**Glu-C8:0**

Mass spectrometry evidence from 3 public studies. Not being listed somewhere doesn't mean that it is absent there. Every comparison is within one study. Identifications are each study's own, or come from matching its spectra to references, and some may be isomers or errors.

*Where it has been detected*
- urine (Homo sapiens) [1 study]
- mixed tissues (Sagittaria trifolia) [1 study]
- cultured cells (unidentified bacterium (cheese culture strain JB182)) [1 study]